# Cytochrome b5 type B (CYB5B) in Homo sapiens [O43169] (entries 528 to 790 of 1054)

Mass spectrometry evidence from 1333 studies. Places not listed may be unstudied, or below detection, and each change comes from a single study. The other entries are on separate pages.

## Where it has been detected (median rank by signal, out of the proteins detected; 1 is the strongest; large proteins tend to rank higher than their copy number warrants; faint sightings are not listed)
- bone marrow mesenchymal stromal cells: no. 1600 of 4800 (2 studies, 1100 to 2100)
- lung: no. 1500 of 4000 (8 studies, middle half 1100 to 2000)
- OMM2.5 cells: no. 1300 of 3400 (1 study)
- SK-N-SH cells (Homo sapiens with Japanese encephalitis virus): no. 1300 of 3200 (1 study)
- A431/CCKBR cells: no. 1400 of 3500 (1 study)
- 92-1 cells: no. 1300 of 2900 (1 study)
- blood: no. 1400 of 3400 (1 study)
- cerebellum: no. 1400 of 3700 (3 studies, 480 to 2300)
- 1321N1 cells: no. 2400 of 11000 (1 study)
- NUGC cells: no. 1100 of 2200 (1 study)
- embryo: no. 810 of 1200 (1 study)
- colon mucosa: no. 1400 of 3700 (4 studies, 780 to 1900)
- embryonic stem cells: no. 2000 of 7200 (5 studies, 1200 to 2800)
- C1R cells: no. 1100 of 2200 (1 study)
- BLM cells: no. 2100 of 7700 (1 study)
- craniopharyngioma: no. 1400 of 3600 (1 study)
- MM6 cells: no. 1800 of 5900 (1 study)
- MUTZ-3 cells: no. 1500 of 4200 (1 study)
- pancreatic islets: no. 1600 of 4700 (3 studies, 1300 to 2800)
- SK-MEL-147 cells: no. 2100 of 8000 (1 study)
- SW48 cells: no. 1400 of 3400 (1 study)
- Capan-2 cells: no. 1200 of 2400 (3 studies, 380 to 1300)
- MO3.13 cells: no. 1100 of 2000 (3 studies, 770 to 1200)
- vertebra: no. 1800 of 5700 (1 study)
- lung adenocarcinoma cells: no. 2000 of 7100 (2 studies, 1000 to 3000)
- metastatic pancreatic ductal adenocarcinoma tumor: no. 2000 of 7000 (1 study)
- intestine: no. 1200 of 2400 (2 studies, 990 to 1400)
- myoblasts (Homo sapiens with Zika virus): no. 1400 of 3300 (1 study)
- SK-N-SH cells: no. 1400 of 3300 (1 study)
- LN-229 cells: no. 1300 of 2900 (1 study)
- iris: no. 1300 of 2800 (1 study)
- HPAC cells: no. 1200 of 2400 (3 studies, 1100 to 1900)
- coronary artery endothelial cells: no. 1500 of 3900 (2 studies, 1000 to 2000)
- NLF cells: no. 1500 of 3600 (1 study)
- epidermis of skin equivalent: no. 1500 of 3700 (1 study)
- NCI-H1650 cells: no. 1400 of 3300 (1 study)
- BPH1 cells: no. 990 of 1600 (1 study)
- liver spheroids: no. 1900 of 5900 (1 study)
- kidney tubular epithelial cells: no. 2400 of 9200 (1 study)
- NALM-6 cells: no. 2300 of 8100 (1 study)
- BJ fibroblasts: no. 1300 of 2500 (1 study)
- SK-BR-3 cells: no. 1700 of 4500 (2 studies, 590 to 2800)
- pancreas: no. 1700 of 4500 (5 studies, 1300 to 3700)
- BxPC-3 cells: no. 1500 of 3300 (3 studies, 940 to 1500)
- monocytes: no. 1400 of 2900 (4 studies, 1000 to 1800)
- astrocytes: no. 1700 of 4800 (2 studies, 1400 to 2100)
- esophageal epithelium: no. 1300 of 2500 (1 study)
- olfactory mucosa: no. 1500 of 3300 (1 study)
- naive T cells: no. 1900 of 5400 (1 study)
- induced neurons: no. 1900 of 5900 (5 studies, 570 to 3200)
- SKOV3-IP1 cells: no. 2000 of 6300 (1 study)
- myoblasts: no. 1300 of 2700 (2 studies, 1000 to 1600)
- AML blasts: no. 1900 of 5800 (2 studies, 1200 to 2700)
- iPSC-derived neuronal cells: no. 2200 of 7600 (1 study)
- iPSC-derived astrocytes: no. 2100 of 6800 (4 studies, 600 to 2400)
- blood neutrophils: no. 1600 of 3800 (7 studies, 680 to 2700)
- MDA-MB-436 cells: no. 1000 of 1600 (1 study)
- skull: no. 1800 of 5100 (1 study)
- colon submucosa/wall: no. 1400 of 3000 (1 study)
- 1BR3-hTERT cells: no. 2200 of 7400 (1 study)
- Merkel cell carcinoma xenograft tumor (Homo sapiens with Mus musculus): no. 2700 of 11000 (1 study)
- paraganglioma: no. 1500 of 3500 (1 study)
- thrombus: no. 1300 of 2300 (1 study)
- dermal microvascular endothelial cells: no. 2100 of 6700 (2 studies, 280 to 4000)
- ES-2 cells: no. 1800 of 4800 (1 study)
- retina: no. 1700 of 4100 (2 studies, 780 to 2600)
- alveolar type 2 epithelial cells: no. 1400 of 2600 (1 study)
- valve interstitial cells: no. 2300 of 7600 (1 study)
- UPMD2 cells: no. 1500 of 3200 (1 study)
- Panc 10.05 cells: no. 2000 of 5500 (1 study)
- synovial fibroblasts: no. 1700 of 4100 (2 studies, 1200 to 2200)
- AML cells: no. 2100 of 5800 (4 studies, 260 to 3700)
- placental villi (Homo sapiens with Zika virus): no. 1500 of 3200 (1 study)
- Burkitt lymphoma tumor: no. 1900 of 4900 (1 study)
- Ishikawa cells: no. 2000 of 5400 (2 studies, 580 to 3400)
- low-grade serous ovarian carcinoma cell lines: no. 2000 of 5500 (1 study)
- NCH82 cells: no. 1400 of 2600 (1 study)
- MOLT-4 cells: no. 2100 of 6100 (1 study)
- pancreatic duct-like organoids: no. 2000 of 5200 (2 studies, 590 to 3400)
- LNCaP-abl cells: no. 1200 of 1900 (1 study)
- heart left ventricle: no. 1800 of 4300 (4 studies, 1000 to 2700)
- bone marrow mesenchymal stem cells: no. 2100 of 5500 (2 studies, 1200 to 2900)
- triple-negative breast cancer cells: no. 1300 of 2300 (1 study)
- LP-1 cells: no. 2500 of 8100 (1 study)
- olfactory bulb: no. 1600 of 3000 (2 studies, 1200 to 1900)
- low-density neutrophils: no. 1600 of 3200 (1 study)
- left atrium: no. 2100 of 5300 (1 study)
- iPSC-derived endothelial cells: no. 2300 of 6700 (1 study)
- meibomian gland carcinoma cells: no. 1800 of 3800 (1 study)
- placental villi: no. 1600 of 3200 (1 study)
- 786-O cells: no. 1300 of 2200 (1 study)
- fibroblastic foci: no. 1500 of 2700 (1 study)
- RD cells (Homo sapiens with Enterovirus A71): no. 1500 of 2600 (1 study)
- neuroblastoma cells: no. 1500 of 2700 (2 studies, 420 to 2600)
- HD-MB03 cells: no. 1900 of 4300 (2 studies, 1700 to 2200)
- podocytes: no. 1500 of 2400 (1 study)
- exocrine pancreas parenchyma: no. 2300 of 5900 (1 study)
- TEX cells: no. 2400 of 6800 (1 study)
- blood platelets: no. 1500 of 2600 (4 studies, 870 to 2000)
- carotid atherosclerotic plaque: no. 2000 of 4400 (1 study)
- skin: no. 1700 of 3400 (9 studies, middle half 990 to 2000)
- internal thoracic artery endothelial cells: no. 1600 of 3000 (1 study)
- T2 cells: no. 2100 of 4700 (1 study)
- lentoid bodies: no. 2800 of 8700 (1 study)
- mesenchymal stem cells: no. 2100 of 4800 (4 studies, 490 to 3500)
- SNU-423 cells: no. 2400 of 6600 (1 study)
- OPM-2 cells: no. 2700 of 8100 (1 study)
- NIH:OVCAR-3 cells: no. 2100 of 4900 (1 study)
- C-28/I2 cells: no. 1900 of 3800 (1 study)
- ReN-derived astrocytes: no. 1500 of 2300 (1 study)
- MD55A3 cells: no. 2700 of 7700 (1 study)
- Ewing sarcoma cells: no. 2700 of 7300 (1 study)
- VCaP cells: no. 2500 of 6300 (2 studies, 1700 to 3200)
- pelvis bone marrow: no. 2300 of 5500 (1 study)
- umbilical cord blood: no. 1500 of 2200 (1 study)
- Mast97 cells: no. 2900 of 8700 (1 study)
- aortic valve: no. 1900 of 3800 (1 study)
- prefrontal cortex: no. 2200 of 5000 (2 studies, 810 to 3600)
- osteosarcoma cells: no. 2600 of 7100 (1 study)
- epidermal keratinocytes: no. 1700 of 2900 (3 studies, 510 to 1800)
- iPSC-derived cardioids: no. 2100 of 4600 (1 study)
- lymphoma cell lines: no. 3000 of 9100 (1 study)
- 451Lu cells: no. 2000 of 4000 (1 study)
- glioblastoma tumor: no. 1800 of 3100 (1 study)
- white matter: no. 2100 of 4100 (2 studies, 900 to 3200)
- circulating osteoprogenitor cells: no. 1700 of 2900 (1 study)
- honeycomb cyst airway: no. 1900 of 3500 (1 study)
- nasal epithelium ALI culture (Homo sapiens with Severe acute respiratory syndrome coronavirus 2): no. 2100 of 4300 (1 study)
- HPDE cells: no. 1600 of 2500 (1 study)
- cancer cell lines: no. 2700 of 6900 (2 studies, 1300 to 4200)
- nasal epithelium ALI culture: no. 2100 of 4300 (1 study)
- OKF6/TERT1 cells: no. 2100 of 4100 (1 study)
- MRC-5 cells: no. 2500 of 5900 (1 study)
- MCF7 and T47D cells: no. 2800 of 7400 (1 study)
- iPSC-derived midbrain progenitor cells: no. 2700 of 6700 (1 study)
- melanoma: no. 2800 of 7300 (3 studies, 1400 to 4100)
- thoracic aorta: no. 2700 of 6800 (1 study)
- SiHa cells (Homo sapiens with Human papillomavirus type 16): no. 2100 of 3900 (1 study)
- MRC-5 cells (Homo sapiens with Simian adenovirus Y25 with Severe acute respiratory syndrome coronavirus 2): no. 2600 of 5900 (1 study)
- UMRC-2 cells: no. 1600 of 2400 (1 study)
- frontal cortex: no. 2100 of 4100 (3 studies, 880 to 4200)
- LPS141 cells: no. 2700 of 6600 (1 study)
- ventricular zone: no. 1700 of 2600 (1 study)
- midbrain organoids: no. 2200 of 4400 (2 studies, 670 to 3800)
- MAST109 cells: no. 3100 of 8700 (1 study)
- foreskin fibroblasts: no. 2400 of 5100 (2 studies, 1100 to 3700)
- testis: no. 2600 of 5700 (1 study)
- SNU-C5 cells (Homo sapiens with Escherichia coli): no. 3200 of 9100 (1 study)
- BJ-5ta cells: no. 2700 of 6400 (1 study)
- skeletal muscle myotubes: no. 2100 of 3600 (1 study)
- H4 cells: no. 2500 of 5100 (1 study)
- sonicate fluid: no. 1800 of 2700 (1 study)
- esophagus: no. 2200 of 3900 (2 studies, 1300 to 3100)
- cervical squamous cell carcinoma cells: no. 2800 of 6300 (1 study)
- COR-L24 cells: no. 3200 of 8500 (1 study)
- WM239A cells: no. 2900 of 7200 (1 study)
- brain organoids (Homo sapiens with Oropouche virus): no. 2500 of 5200 (1 study)
- KM12SM cells: no. 2900 of 6700 (1 study)
- AC16 cells (Homo sapiens with Severe acute respiratory syndrome coronavirus 2): no. 2300 of 4400 (1 study)
- A-498 cells: no. 2600 of 5300 (2 studies, 820 to 4400)
- Hep3B2.1-7 cells: no. 2900 of 6600 (1 study)
- LNCaP AI cells: no. 2900 of 6700 (1 study)
- H226 cells: no. 2000 of 3100 (1 study)
- urothelial tumor cells: no. 2200 of 3700 (1 study)
- Ewing sarcoma xenograft tumors (Homo sapiens with Mus musculus): no. 2700 of 5600 (1 study)
- osteoblasts: no. 3000 of 7100 (1 study)
- KCNR cells: no. 3400 of 8700 (1 study)
- pancreatic neuroendocrine neoplasm: no. 3000 of 7000 (1 study)
- HFF cells infected with parasites (Toxoplasma gondii with Homo sapiens): no. 2300 of 4000 (1 study)
- KM12C cells: no. 3000 of 6800 (1 study)
- dorsolateral prefrontal cortex: no. 1900 of 2800 (1 study)
- bone marrow stromal cells: no. 1900 of 2800 (2 studies, 1100 to 2800)
- Flp-In 293 cells: no. 3200 of 7700 (1 study)
- ovarian carcinoma: no. 2500 of 4400 (1 study)
- UPMM2 cells: no. 2000 of 3000 (1 study)
- SNU-C5 cells: no. 3300 of 8000 (1 study)
- A549-hACE2 cells (Homo sapiens with Severe acute respiratory syndrome coronavirus 2): no. 3000 of 6700 (1 study)
- A549-hACE2 cells: no. 3000 of 6700 (1 study)
- bladder cancer cell lines: no. 2600 of 4900 (1 study)
- cancer-associated fibroblasts: no. 3000 of 6700 (2 studies, 3000 to 3100)
- vertebra bone marrow: no. 2700 of 5400 (1 study)
- T-ALL cells: no. 3200 of 7500 (1 study)
- hESC-derived organoids: no. 3200 of 7200 (1 study)
- D283 Med cells: no. 3700 of 9600 (1 study)
- endothelial cells: no. 2500 of 4300 (1 study)
- giant cell tumor of bone cells: no. 3200 of 7000 (1 study)
- parietal cortex: no. 2300 of 3700 (1 study)
- stratum corneum: no. 2300 of 3500 (1 study)
- mitral valve: no. 2100 of 3000 (1 study)
- right atrium: no. 2800 of 5200 (2 studies, 2000 to 3500)
- urothelial tumoroids: no. 2400 of 3800 (1 study)
- urothelial cells (Homo sapiens with BK polyomavirus): no. 3400 of 7500 (1 study)
- JJN-3 cells: no. 3600 of 8400 (1 study)
- bone marrow plasma cells: no. 2500 of 3900 (1 study)
- fibroblasts (Homo sapiens with human cytomegalovirus): no. 3200 of 6600 (1 study)
- intermediate monocytes: no. 2600 of 4100 (1 study)
- MEL202 R625G-DEG cells: no. 3600 of 7900 (1 study)
- KBM-7 cells: no. 3600 of 7500 (1 study)
- HK-2 cells (Homo sapiens with Severe acute respiratory syndrome coronavirus 2): no. 2700 of 4300 (1 study)
- urothelial cells: no. 3600 of 7500 (1 study)
- tumor: no. 3300 of 6200 (1 study)
- GSC456 glioblastoma stem cells: no. 3500 of 7000 (1 study)
- BT-549 cells: no. 3500 of 7200 (2 studies, 3300 to 3800)
- luminal progenitor cells: no. 3200 of 5800 (1 study)
- iPSC-derived retinal pigment epithelium: no. 3700 of 7600 (1 study)
- ovarian clear cell carcinoma cells: no. 3400 of 6100 (1 study)
- cultured breast cell line: no. 3700 of 6900 (1 study)
- differentiated neural progenitor cells: no. 3400 of 5900 (1 study)
- renal proximal tubular epithelial cells (Homo sapiens with BK polyomavirus): no. 3900 of 7500 (1 study)
- head and neck squamous cell carcinoma tumor: no. 4300 of 9200 (1 study)
- retinal pigment epithelium: no. 3800 of 7100 (1 study)
- renal proximal tubular epithelial cells: no. 3900 of 7500 (1 study)
- NCI-H1568 cells: no. 3900 of 7200 (1 study)
- dermal lymphatic endothelial cells: no. 3100 of 4600 (1 study)
- stem cell-derived cerebral organoids: no. 3600 of 5600 (1 study)
- TIG-3 cells: no. 3900 of 6700 (1 study)
- LM2 cells: no. 4200 of 7400 (1 study)
- embryoid bodies: no. 4200 of 7200 (1 study)
- RC-K8 cells: no. 4400 of 7800 (1 study)
- synovial membrane: no. 4100 of 7000 (1 study)
- HFFF-TERT fibroblasts: no. 4200 of 6900 (2 studies, 3700 to 4800)
- HFFF-TERT fibroblasts (Homo sapiens with Vaccinia virus): no. 4300 of 6900 (2 studies, 3800 to 4800)
- fibroblasts (Homo sapiens with Human betaherpesvirus 5): no. 4300 of 6900 (1 study)
- HFFF-TERT fibroblasts (Homo sapiens with Human betaherpesvirus 5): no. 4300 of 7000 (2 studies, 3800 to 4900)
- K029A cells: no. 4300 of 6300 (1 study)
- THP-1 macrophages (Homo sapiens with Vaccinia virus): no. 4700 of 7200 (1 study)
- trophectoderm-like cells: no. 5100 of 8600 (1 study)
- CD34+ hematopoietic stem/progenitor cells: no. 4700 of 7000 (1 study)
- mesangial cells: no. 4700 of 6800 (1 study)
- OCI-Ly1 cells: no. 5400 of 7900 (1 study)

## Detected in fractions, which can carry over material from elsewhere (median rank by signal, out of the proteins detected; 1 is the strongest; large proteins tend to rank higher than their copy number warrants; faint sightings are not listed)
- lung adenocarcinoma cell lines, membranes: no. 20 of 2200 (1 study)
- Kelly cells, plasma membrane: no. 40 of 3400 (1 study)
- NB-EBC1 cells, plasma membrane: no. 50 of 5000 (1 study)
- IMR-5 cells, plasma membrane: no. 63 of 4500 (1 study)
- Jurkat cells, SMA-resistant membranes: no. 37 of 1500 (1 study)
- U2OS cells, mitochondria-enriched membranes: no. 62 of 3900 (1 study)
- umbilical vein endothelial cells, mitochondria: no. 64 of 2900 (1 study)
- U2OS cells, mitochondrial membranes: no. 74 of 3600 (1 study)
- fibroblasts, mitochondria-enriched membranes: no. 89 of 3100 (1 study)
- P493-6 cells, membranes: no. 87 of 2700 (1 study)
- SK-N-AS cells, plasma membrane: no. 120 of 4400 (1 study)
- A549 cells, early endosomes (Homo sapiens with Influenza A virus): no. 190 of 7400 (1 study)
- induced pluripotent stem cells, mitochondria-enriched membranes: no. 130 of 3300 (1 study)
- MRC-5 cells, membranes: no. 120 of 2800 (1 study)
- A549 cells, late endosomes (Homo sapiens with Influenza A virus): no. 200 of 7200 (1 study)
- HCT116 cells, nucleus: no. 150 of 3500 (3 studies, 110 to 660)
- neuroblastoma xenograft, plasma membrane: no. 160 of 4300 (1 study)
- HAP1 cells, mitochondria: no. 160 of 2700 (1 study)
- Caco-2 cells, membranes: no. 160 of 2600 (1 study)
- HCT116 cells, mitochondria: no. 130 of 1900 (2 studies, 9 to 260)
- myoblasts, membranes: no. 170 of 3000 (1 study)
- SHEP21N cells, membranes: no. 180 of 3200 (1 study)
- HCT116 cells, membranes: no. 180 of 3100 (2 studies, 36 to 320)
- BEAS-2B cells, cytoplasm: no. 210 of 3800 (1 study)
- pancreatic cancer cell lines, nucleus: no. 180 of 2800 (1 study)
- HEK293T cells, SEC61b-positive ER membrane vesicles: no. 140 of 1700 (1 study)
- pancreatic cancer cell lines, cell surface: no. 210 of 3600 (1 study)
- rhabdomyosarcoma cells, membranes: no. 240 of 4500 (1 study)
- lung, extracellular vesicles: no. 160 of 1800 (1 study)
- HEK293T cells, REEP5-positive ER membrane vesicles: no. 220 of 3700 (1 study)
- SH-SY5Y cells, extracellular neuromelanin-like granules: no. 180 of 1900 (1 study)
- SH-SY5Y cells, plasma membrane: no. 290 of 4600 (1 study)
- NLF cells, plasma membrane: no. 280 of 4300 (1 study)